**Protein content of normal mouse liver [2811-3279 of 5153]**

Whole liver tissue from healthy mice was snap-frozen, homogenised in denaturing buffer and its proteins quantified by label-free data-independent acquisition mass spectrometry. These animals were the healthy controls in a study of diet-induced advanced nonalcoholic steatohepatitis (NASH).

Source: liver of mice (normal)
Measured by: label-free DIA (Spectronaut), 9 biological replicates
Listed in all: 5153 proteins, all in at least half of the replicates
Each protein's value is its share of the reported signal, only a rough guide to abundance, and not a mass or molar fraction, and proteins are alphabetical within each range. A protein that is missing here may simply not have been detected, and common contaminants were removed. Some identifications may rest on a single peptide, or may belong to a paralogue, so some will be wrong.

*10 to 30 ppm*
Abcb8; Abcd1; Abcf3; Abhd15; Abhd3; Acmsd; Acot11; Acox3; Actl6a; Ada; Add3; Adra1b; Agfg2; Ago2; Ago3; Ahcyl1; Ahsa2; Alas1; Alg10b; Als2; Amdhd2; Amfr.
Ampd2; Anxa1; Ap3d1; Apoa5; Apoc1; Apom; Araf; Arfgef1; Arih1; Arrb1; Art4; Atg5; Atp2b1; Atp6v0a1; Atp6v1c1; Atp8a1; Atxn2l; Aup1; B4galnt1; Babam2; Bag5; Baiap2l1.
Bola2; Bpnt2; Brap; Brk1; Bud23; Cadm1; Casp6; Casp7; Casp8; Cavin1; Cbx5; Ccdc124; Ccdc22; Cd2ap; Cd44; Cda; Celf1; Cfd; Chac2; Chd4; Cherp; Chmp2b.
Chmp5; Ciao2a; Ciapin1; Cideb; Cirbp; Cldn1; Clpb; Cmc1; Cnpy3; Col15a1; Col6a6; Commd10; Commd3; Commd6; Cops8; Cox15; Cpn2; Crip1; Cryzl1; Csnk2a2; Ctnna2; Cul5.
Cutc; Cygb; Cyp20a1; Cyp2b9; Cyp7a1; Dag1; Dctn3; Ddah2; Ddx42; Dgat1; Dmd; Dnah3; Dnajb12; Dnajc19; Dnajc7; Drap1; Drg2; Dsc2; Dusp23; Dynlrb1; Ears2; Edem1.
Eif2b1; Eif2b2; Elane; Eml4; Eny2; Epb41l5; Epb42; Epm2a; Erc2; Erlin1; Ero1a; Ero1b; Esrp2; Etfrf1; Etnk1; Exoc6; F10; F12; Fadd; Fam98b; Farp2; Fdx2.
Fhl1; Fkbp11; Fmnl2; Fmo2; Fn3krp; Fxn; Fxr1; G6pdx; Gabarapl1; Gga1; Glg1; Gmpr2; Gnai3; Gnl2; Gnpda2; Gns; Gosr1; Gpaa1; Gpr182; Grb2; Gtf2b; Gtpbp1.
Hacd2; Hax1; Hddc2; Helz2; Herc4; Hmbs; Hmox2; Hnf4a; Hook3; Hpcal1; Hs1bp3; Hspa13; Hspa2; Hspb1; Huwe1; Ifitm3; Impdh2; Inpp1; Ist1; Itpr1; Itpr3; Ivns1abp.
Jpt2; Kif13a; Klc4; Klkb1; Lama1; Lamb2; Lamtor4; Lancl2; Larp4b; Lars2; Lcat; Letmd1; Lgals8; Lias; Lims2; Lin7c; Lrba; Lrrc40; Lsm5; Lyn; Lzic; Man1a2.
Man2b2; Man2c1; Map2k6; Map3k5; Mapk14; Marchf5; Marcksl1; Mau2; Mecp2; Metap2; Mfn1; Mga; Mgat2; Miga2; Mme; Mmgt1; Mob4; Mrfap1; Mrpl10; Mrpl13; Mrpl15; Mrpl17.
Mrpl2; Mrpl3; Mrpl30; Mrpl44; Mrpl47; Mrpl50; Mrpl53; Mrps10; Mrps11; Mrps18b; Mrps25; Mrps27; Mrps31; Mrps9; Mrto4; Msi2; Mtfr1l; Mtrfr; Mtss1; Mup1; Mx1; Myh11.
Myo1d; Nadk; Nadsyn1; Nae1; Nagk; Nars2; Nasp; Ndrg1; Ndufaf4; Ndufaf7; Nectin2; Nfix; Nhp2; Nid1; Nmral1; Nsun2; Nt5c2; Nubpl; Nudt14; Nup155; Nxf1; Oasl1.
Pafah1b3; Parp1; Parvb; Pde12; Pelo; Pes1; Pex3; Pfdn1; Pfdn6; Pfkm; Pgam5; Phka2; Phkb; Pitpnc1; Pla2g12b; Pld4; Plscr1; Pnkp; Pnpla8; Ppil1; Ppm1f; Ppp1cc.
Ppp2r2a; Ppp2r5e; Ppp4c; Ppp6r3; Pqbp1; Prkaca; Prkag1; Proc; Proz; Prps2; Prune1; Prxl2b; Psen1; Psmg1; Psmg2; Ptdss1; Ptgs1; Ptpmt1; Ptpn1; Pygb; Qki; Qsox1.
Rab22a; Rab4a; Rab4b; Rabac1; Rabep2; Rabggtb; Raf1; Rangap1; Rap2a; Rap2c; Rars2; Rasip1; Rbbp4; Rbks; Rbmxl1; Rcc1; Rcc2; Rdh10; Reep3; Rela; Rex1bd; Rfk.
Rhbg; Ric1; Rnf114; Rnps1; Rock2; Rpia; Rprd1b; Rraga; Rufy1; Rufy3; S100a10; Sae1; Sco2; Scyl3; Sdc4; Sdsl; Selenof; Septin5; Serpind1; Setd3; Sf1; Sf3a2.
Sf3b6; Sh3bgrl2; Shtn1; Slc12a7; Slc16a10; Slc1a2; Slc25a32; Slc27a4; Slc30a7; Slc31a1; Slco2a1; Smarcb1; Smc3; Smu1; Snap29; Snf8; Snw1; Snx27; Snx4; Spag9; Spns1; Sppl2a.
Srsf10; St3gal5; Stau1; Stmn2; Stub1; Stx12; Stx7; Sugt1; Sult1c2; Supt4h1a/Supt4h1b; Supt5h; Tacc1; Tapbpl; Tapt1; Tasor2; Tat; Tax1bp3; Tbc1d17; Tcerg1; Tefm; Tep1; Tgoln1.
Thoc1; Thtpa; Tigar; Timm23; Timm9; Tm9sf1; Tmem120a; Tmem126b; Tmx3; Tnpo2; Tnpo3; Tor1a; Tor1b; Tpr; Tprkb; Tra2a; Trappc1; Trappc4; Trnt1; Tsnax; Tspan4; Tsr2.
Ttc23l; Txndc15; Ube2g1; Ube2g2; Ube2h; Ube2r2; Ube2v1; Ube2z; Ubp1; Ubr4; Ubtf; Uck1; Uqcc1; Usp39; Usp47; Vamp3; Vps16; Vps36; Vta1; Wac; Wasf2; Washc1.
Washc3; Wdr5; Wdr77; Xpot; Xrcc6; Yipf3; Yme1l1; Zfr; Zfyve26; Znf638; Znf706.

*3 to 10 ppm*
Add1; Anxa3; Carm1; Dpt; Ehd4; Fkbp15; Gsdme; Kras; Mtm1; Neu1; Nhlrc3; Nt5e; Pdcd2; Ptcd2; Scaf8; Snx17; Tns2; Trappc5.